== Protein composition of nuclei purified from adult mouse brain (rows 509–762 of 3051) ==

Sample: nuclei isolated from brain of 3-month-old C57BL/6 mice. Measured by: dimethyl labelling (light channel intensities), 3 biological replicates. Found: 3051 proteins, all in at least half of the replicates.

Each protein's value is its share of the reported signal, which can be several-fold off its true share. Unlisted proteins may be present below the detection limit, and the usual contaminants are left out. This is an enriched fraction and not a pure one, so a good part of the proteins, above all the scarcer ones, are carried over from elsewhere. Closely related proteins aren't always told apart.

• Sin3a (Paired amphipathic helix protein Sin3a); 0.029%
• Prpf3 (U4/U6 small nuclear ribonucleoprotein Prp3); 0.029%
• Ago2 (Protein argonaute-2); 0.028%
• Akap8 (A-kinase anchor protein 8); 0.028%
• Got1 (Aspartate aminotransferase, cytoplasmic); 0.028%
• Plp1 (Myelin proteolipid protein); 0.028%
• Stag2 (Cohesin subunit SA-2); 0.028%
• Eif3e (Eukaryotic translation initiation factor 3 subunit E); 0.028%
• Flywch1 (FLYWCH-type zinc finger-containing protein 1); 0.028%
• Arid1a (AT-rich interactive domain-containing protein 1A); 0.028%
• Rprd2 (Regulation of nuclear pre-mRNA domain-containing protein 2); 0.028%
• Syne1 (Nesprin-1); 0.028%
• Nop58 (Nucleolar protein 58); 0.028%
• Sf1 (Splicing factor 1); 0.028%
• Kdm1a (Lysine-specific histone demethylase 1A); 0.028%
• Ythdc1 (YTH domain-containing protein 1); 0.028%
• Baiap2 (BAR/IMD domain-containing adapter protein 2); 0.028%
• Riox1 (Ribosomal oxygenase 1); 0.027%
• Bcl7a (B-cell CLL/lymphoma 7 protein family member A); 0.027%
• Apmap (Adipocyte plasma membrane-associated protein); 0.027%
• Taf15 (TAF15 RNA polymerase II, TATA box binding protein (TBP)-associated factor); 0.027%
• Mtrex (Exosome RNA helicase MTR4); 0.027%
• Psap (Prosaposin); 0.027%
• Camk2d (Calcium/calmodulin-dependent protein kinase type II subunit delta); 0.027%
• Nup153 (Nuclear pore complex protein Nup153); 0.026%
• Nup210 (Nuclear pore membrane glycoprotein 210); 0.026%
• H3c2 (Histone H3.2); 0.026%
• Eif3i (Eukaryotic translation initiation factor 3 subunit I); 0.026%
• Nup50 (Nuclear pore complex protein Nup50); 0.026%
• Myo5a (Unconventional myosin-Va); 0.026%
• Luc7l3 (Luc7-like protein 3); 0.026%
• Cwc15 (Spliceosome-associated protein CWC15 homolog); 0.026%
• Hdlbp (Vigilin); 0.026%
• Gatad2b (Transcriptional repressor p66-beta); 0.026%
• Rpn1 (Dolichyl-diphosphooligosaccharide--protein glycosyltransferase subunit 1); 0.026%
• Gpi (Glucose-6-phosphate isomerase); 0.025%
• Lsm4 (U6 snRNA-associated Sm-like protein LSm4); 0.025%
• Ubtf (Nucleolar transcription factor 1); 0.025%
• Lsm3 (U6 snRNA-associated Sm-like protein LSm3); 0.025%
• Ndrg2 (Protein NDRG2); 0.025%
• Map2 (Microtubule-associated protein 2); 0.025%
• Vars1 (Valine--tRNA ligase); 0.025%
• Csnk2b (Casein kinase II subunit beta); 0.025%
• Rpl36 (Large ribosomal subunit protein eL36); 0.025%
• Nup35 (Nucleoporin NUP35); 0.025%
• Hp1bp3 (Heterochromatin protein 1-binding protein 3); 0.025%
• Nop56 (Nucleolar protein 56); 0.025%
• H2ac21 (Histone H2A type 2-B); 0.025%
• Dnajc8 (DnaJ homolog subfamily C member 8); 0.025%
• Mthfd1 (C-1-tetrahydrofolate synthase, cytoplasmic); 0.025%
• Alb (Albumin); 0.025%
• Pgrmc1 (Membrane-associated progesterone receptor component 1); 0.024%
• Api5 (Apoptosis inhibitor 5); 0.024%
• Ap2a1 (AP-2 complex subunit alpha-1); 0.024%
• Skp1 (S-phase kinase-associated protein 1); 0.024%
• Rsf1 (Remodeling and spacing factor 1); 0.024%
• Eif3h (Eukaryotic translation initiation factor 3 subunit H); 0.024%
• Rbm5 (RNA-binding protein 5); 0.024%
• Syn2 (Synapsin-2); 0.024%
• Copg1 (Coatomer subunit gamma-1); 0.024%
• Thoc1 (THO complex subunit 1); 0.024%
• Cdc73 (Parafibromin); 0.024%
• Tppp (Tubulin polymerization-promoting protein); 0.024%
• Dek (Protein DEK); 0.024%
• Eif3l (Eukaryotic translation initiation factor 3 subunit L); 0.024%
• Usp5 (Ubiquitin carboxyl-terminal hydrolase 5); 0.024%
• H1-0 (Histone H1.0); 0.024%
• Thoc7 (THO complex subunit 7 homolog); 0.024%
• Fau (Ubiquitin-like FUBI-ribosomal protein eS30 fusion protein); 0.023%
• Tufm (Elongation factor Tu, mitochondrial); 0.023%
• Nup37 (Nucleoporin Nup37); 0.023%
• Fip1l1 (Pre-mRNA 3'-end-processing factor FIP1); 0.023%
• Atp5pf (ATP synthase peripheral stalk subunit F6, mitochondrial); 0.023%
• Seh1l (Nucleoporin SEH1); 0.023%
• Copg2 (Coatomer subunit gamma-2); 0.023%
• Rtn1 (Reticulon-1); 0.023%
• Fbll1 (RNA 2'-O-methyltransferase FBLL1); 0.023%
• Strap (Serine-threonine kinase receptor-associated protein); 0.023%
• Eif4a2 (Eukaryotic initiation factor 4A-II); 0.023%
• Purb (Transcriptional regulator protein Pur-beta); 0.023%
• Smchd1 (Structural maintenance of chromosomes flexible hinge domain-containing protein 1); 0.023%
• Aqr (RNA helicase aquarius); 0.023%
• FAM120A (Constitutive coactivator of PPAR-gamma-like protein 1); 0.023%
• Zc3h4 (Zinc finger CCCH domain-containing protein 4); 0.023%
• Atp6v1b2 (V-type proton ATPase subunit B, brain isoform); 0.022%
• Eloc (Elongin-C); 0.022%
• Dnaja1 (DnaJ homolog subfamily A member 1); 0.022%
• Cryab (Alpha-crystallin B chain); 0.022%
• Adnp (Activity-dependent neuroprotector homeobox protein); 0.022%
• Polr2j (DNA-directed RNA polymerase II subunit RPB11); 0.022%
• Vapa (Vesicle-associated membrane protein-associated protein A); 0.022%
• Rps21 (Small ribosomal subunit protein eS21); 0.022%
• Nefh (Neurofilament heavy polypeptide); 0.022%
• Rbfox1 (RNA binding protein fox-1 homolog 1); 0.022%
• Aldoc (Fructose-bisphosphate aldolase C); 0.022%
• Tfip11 (Tuftelin-interacting protein 11); 0.022%
• Atp5if1 (ATPase inhibitor, mitochondrial); 0.022%
• Zmynd8 (Zinc finger, MYND-type containing 8); 0.021%
• Nxf1 (Nuclear RNA export factor 1); 0.021%
• Actl6a (Actin-like protein 6A); 0.021%
• Celf4 (CUGBP Elav-like family member 4); 0.021%
• Lsm14b (Protein LSM14 homolog B); 0.021%
• Brd4 (Bromodomain-containing protein 4); 0.021%
• Kpna4 (Importin subunit alpha-3); 0.021%
• Cfl1 (Cofilin-1); 0.021%
• Slc25a12 (Electrogenic aspartate/glutamate antiporter SLC25A12, mitochondrial); 0.021%
• Pds5b (Sister chromatid cohesion protein PDS5 homolog B); 0.021%
• Hpca (Neuron-specific calcium-binding protein hippocalcin); 0.021%
• Ube2i (SUMO-conjugating enzyme UBC9); 0.02%
• Rps24 (Small ribosomal subunit protein eS24); 0.02%
• Elob (Elongin-B); 0.02%
• Rpl38 (Large ribosomal subunit protein eL38); 0.02%
• Uqcrb (Cytochrome b-c1 complex subunit 7); 0.02%
• Ewsr1 (RNA-binding protein EWS); 0.02%
• Rbm6 (RNA binding motif protein 6); 0.02%
• Nme2 (Nucleoside diphosphate kinase B); 0.02%
• Hspa4 (Heat shock 70 kDa protein 4); 0.02%
• Elavl2 (ELAV-like protein 2); 0.02%
• Ddx42 (ATP-dependent RNA helicase DDX42); 0.02%
• Eif4g1 (Eukaryotic translation initiation factor 4 gamma 1); 0.02%
• Ap2m1 (AP-2 complex subunit mu); 0.02%
• Pdia6 (Protein disulfide-isomerase A6); 0.02%
• Nup85 (Nuclear pore complex protein Nup85); 0.02%
• Ncbp2 (Nuclear cap-binding protein subunit 2); 0.02%
• Rpl36a (Large ribosomal subunit protein eL42); 0.019%
• Ncan (Neurocan core protein); 0.019%
• Sdha (Succinate dehydrogenase [ubiquinone] flavoprotein subunit, mitochondrial); 0.019%
• Wdr5 (WD repeat-containing protein 5); 0.019%
• Gpd2 (Glycerol-3-phosphate dehydrogenase, mitochondrial); 0.019%
• Ppig (Peptidyl-prolyl cis-trans isomerase G); 0.019%
• Ndufs1 (NADH-ubiquinone oxidoreductase 75 kDa subunit, mitochondrial); 0.019%
• Rpl22 (Large ribosomal subunit protein eL22); 0.019%
• Sumo2 (Small ubiquitin-related modifier 2); 0.019%
• Thoc2 (THO complex subunit 2); 0.019%
• Rbm22 (Pre-mRNA-splicing factor RBM22); 0.019%
• Ppib (Peptidyl-prolyl cis-trans isomerase B); 0.019%
• Safb2 (Scaffold attachment factor B2); 0.019%
• Prpf40b (Pre-mRNA-processing factor 40 homolog B); 0.019%
• Rpl30 (Large ribosomal subunit protein eL30); 0.019%
• Suclg1 (Succinate--CoA ligase [ADP/GDP-forming] subunit alpha, mitochondrial); 0.019%
• Pgam1 (Phosphoglycerate mutase 1); 0.018%
• Ppp1ca (Serine/threonine-protein phosphatase PP1-alpha catalytic subunit); 0.018%
• Vdac2 (Non-selective voltage-gated ion channel VDAC2); 0.018%
• Nup43 (Nucleoporin Nup43); 0.018%
• Ddost (Dolichyl-diphosphooligosaccharide--protein glycosyltransferase 48 kDa subunit); 0.018%
• Hapln1 (Hyaluronan and proteoglycan link protein 1); 0.018%
• Epb41l3 (Band 4.1-like protein 3); 0.018%
• Vim (Vimentin); 0.018%
• C1qbp (Complement component 1 Q subcomponent-binding protein, mitochondrial); 0.018%
• Nup88 (Nuclear pore complex protein Nup88); 0.018%
• Get3 (ATPase GET3); 0.018%
• Sh3gl2 (Endophilin-A1); 0.018%
• Ap1b1 (AP-1 complex subunit beta-1); 0.018%
• Slc25a5 (ADP/ATP translocase 2); 0.018%
• Mbnl2 (Muscleblind-like protein 2); 0.018%
• Uchl1 (Ubiquitin carboxyl-terminal hydrolase isozyme L1); 0.018%
• Tmed7 (Transmembrane emp24 domain-containing protein 7); 0.018%
• Immt (MICOS complex subunit Mic60); 0.018%
• Poldip3 (Polymerase delta-interacting protein 3); 0.018%
• Mtco2 (Cytochrome c oxidase subunit 2); 0.017%
• Sncb (Beta-synuclein); 0.017%
• Wdr33 (pre-mRNA 3' end processing protein WDR33); 0.017%
• Cope (Coatomer subunit epsilon); 0.017%
• Thoc6 (THO complex subunit 6 homolog); 0.017%
• Abat (4-aminobutyrate aminotransferase, mitochondrial); 0.017%
• Atp6v0d1 (V-type proton ATPase subunit d 1); 0.017%
• Slc25a3 (Solute carrier family 25 member 3); 0.017%
• Arhgef17 (Rho guanine nucleotide exchange factor 17); 0.017%
• Mbd3 (Methyl-CpG-binding domain protein 3); 0.017%
• Actr1b (Beta-centractin); 0.017%
• Fyttd1 (UAP56-interacting factor); 0.017%
• Rnf14 (E3 ubiquitin-protein ligase RNF14); 0.017%
• Eef2 (Elongation factor 2); 0.017%
• Xab2 (Pre-mRNA-splicing factor SYF1); 0.017%
• Basp1 (Brain acid soluble protein 1); 0.017%
• Cntn1 (Contactin-1); 0.017%
• Trrap (Transformation/transcription domain-associated protein); 0.016%
• Mta3 (Metastasis-associated protein MTA3); 0.016%
• Cpeb3 (Cytoplasmic polyadenylation element-binding protein 3); 0.016%
• Zranb2 (Zinc finger Ran-binding domain-containing protein 2); 0.016%
• Dctn2 (Dynactin subunit 2); 0.016%
• Sptb (Spectrin beta chain, erythrocytic); 0.016%
• Myl6 (Myosin light polypeptide 6); 0.016%
• Dlst (Dihydrolipoyllysine-residue succinyltransferase component of 2-oxoglutarate dehydrogenase complex, mitochondrial); 0.016%
• Rnf2 (E3 ubiquitin-protein ligase RING2); 0.016%
• Smarca4 (SWI/SNF-related matrix-associated actin-dependent regulator of chromatin subfamily A member 4); 0.016%
• Nceh1 (Neutral cholesterol ester hydrolase 1); 0.016%
• Nup58 (Nucleoporin p58/p45); 0.016%
• Map6 (Microtubule-associated protein 6); 0.016%
• Polr2d (DNA-directed RNA polymerase II subunit RPB4); 0.016%
• Ppie (Peptidyl-prolyl cis-trans isomerase E); 0.016%
• Srek1 (Splicing regulatory glutamine/lysine-rich protein 1); 0.016%
• Prdx6 (Peroxiredoxin-6); 0.016%
• Champ1 (Chromosome alignment-maintaining phosphoprotein 1); 0.016%
• Napg (Gamma-soluble NSF attachment protein); 0.016%
• Paxbp1 (PAX3- and PAX7-binding protein 1); 0.016%
• Septin5 (Septin-5); 0.016%
• Ywhaq (14-3-3 protein theta); 0.016%
• Tmed10 (Transmembrane emp24 domain-containing protein 10); 0.015%
• Hdac1 (Histone deacetylase 1); 0.015%
• Snap47 (Synaptosomal-associated protein 47); 0.015%
• Txnl4a (Thioredoxin-like protein 4A); 0.015%
• Ndufa10 (NADH dehydrogenase [ubiquinone] 1 alpha subcomplex subunit 10, mitochondrial); 0.015%
• Tnpo1 (Transportin-1); 0.015%
• Eif3m (Eukaryotic translation initiation factor 3 subunit M); 0.015%
• Rab2a/Rab2b (Ras-related protein Rab-2A); 0.015%
• Cdc40 (Pre-mRNA-processing factor 17); 0.015%
• Nacc1 (Nucleus accumbens-associated protein 1); 0.015%
• Prkar1a (cAMP-dependent protein kinase type I-alpha regulatory subunit); 0.015%
• Rpl29 (Large ribosomal subunit protein eL29); 0.015%
• Gatd3 (Glutamine amidotransferase-like class 1 domain-containing protein 3, mitochondrial); 0.015%
• Scai (Protein SCAI); 0.015%
• Dars1 (Aspartate--tRNA ligase, cytoplasmic); 0.015%
• Atp5me (ATP synthase F(0) complex subunit e, mitochondrial); 0.015%
• Las1l (Ribosomal biogenesis protein LAS1L); 0.015%
• Polr2g (DNA-directed RNA polymerase II subunit RPB7); 0.015%
• Ttc17 (Tetratricopeptide repeat protein 17); 0.015%
• Nucb1 (Nucleobindin-1); 0.014%
• Aldob (Fructose-bisphosphate aldolase B); 0.014%
• Terf2ip (Telomeric repeat-binding factor 2-interacting protein 1); 0.014%
• Cox7a2 (Cytochrome c oxidase subunit 7A2, mitochondrial); 0.014%
• Tpm3 (Tropomyosin alpha-3 chain); 0.014%
• Eif3d (Eukaryotic translation initiation factor 3 subunit D); 0.014%
• C1qb (Complement C1q subcomponent subunit B); 0.014%
• Cox4i1 (Cytochrome c oxidase subunit 4 isoform 1, mitochondrial); 0.014%
• Eri3 (ERI1 exoribonuclease 3); 0.014%
• Pacsin1 (Protein kinase C and casein kinase substrate in neurons protein 1); 0.014%
• Fkbp3 (Peptidyl-prolyl cis-trans isomerase FKBP3); 0.014%
• Gar1 (H/ACA ribonucleoprotein complex subunit 1); 0.014%
• Ptbp3 (Polypyrimidine tract-binding protein 3); 0.014%
• Ppp1r8 (Nuclear inhibitor of protein phosphatase 1); 0.014%
• Smarcb1 (SWI/SNF-related matrix-associated actin-dependent regulator of chromatin subfamily B member 1); 0.014%
• Wdr12 (Ribosome biogenesis protein WDR12); 0.014%
• Wtap (Pre-mRNA-splicing regulator WTAP); 0.014%
• Gdi1 (Rab GDP dissociation inhibitor alpha); 0.014%
• Ints3 (Integrator complex subunit 3); 0.014%
• Gstm1 (Glutathione S-transferase Mu 1); 0.014%
• Smarca5 (SWI/SNF-related matrix-associated actin-dependent regulator of chromatin subfamily A member 5); 0.014%
• Ipo7 (Importin-7); 0.014%
• Atp1b2 (Sodium/potassium-transporting ATPase subunit beta-2); 0.014%
• Isy1 (Pre-mRNA-splicing factor ISY1 homolog); 0.014%
• Dazap1 (DAZ-associated protein 1); 0.014%
• Rbm26 (RNA-binding protein 26); 0.014%
• Csnk2a2 (Casein kinase II subunit alpha'); 0.014%
• Ash2l (Set1/Ash2 histone methyltransferase complex subunit ASH2); 0.014%
• Hmg20a (High mobility group protein 20A); 0.014%
• G3bp1 (Ras GTPase-activating protein-binding protein 1); 0.014%
• Tcof1 (Treacle protein); 0.013%
• Rbm42 (RNA-binding protein 42); 0.013%
• Arid1b (AT-rich interactive domain-containing protein 1B); 0.013%
• Hap1 (Huntingtin-associated protein 1); 0.013%
• Lsm7 (U6 snRNA-associated Sm-like protein LSm7); 0.013%
• Naca (Nascent polypeptide-associated complex subunit alpha); 0.013%
• Khsrp (Far upstream element-binding protein 2); 0.013%